Rattus norvegicus Dda1 DET1- and DDB1-associated protein 1

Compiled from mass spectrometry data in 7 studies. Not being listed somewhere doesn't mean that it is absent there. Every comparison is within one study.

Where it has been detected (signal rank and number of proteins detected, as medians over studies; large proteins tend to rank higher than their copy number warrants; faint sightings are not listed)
• cardiomyocytes: no. 2600 of 4000 (1 study)
• bone marrow mesenchymal stromal cells: no. 4100 of 7300 (1 study)
• INS-1E cells: no. 5200 of 10000 (1 study)
• neurointermediate lobe of pituitary: no. 4900 of 7800 (1 study)
• hippocampus: no. 5400 of 8500 (2 studies, 5200 to 5700)

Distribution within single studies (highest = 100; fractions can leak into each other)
• fractions of INS-1E cells: cytoplasm 100, whole 57, membranes 35, nucleus 29

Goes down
• rat INS-1E insulinoma cells; thapsigargin 200 nM (16 h) vs untreated: 1.8× (n=2)
• rat INS-1E insulinoma cells; thapsigargin 200 nM (24 h) vs untreated: 1.7× (n=2)

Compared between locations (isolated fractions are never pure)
• Rattus norvegicus INS-1E cells; membrane fraction vs total lysate: 2× lower (n=3)
• Rattus norvegicus INS-1E cells; nucleus vs total lysate: 2× lower (n=3)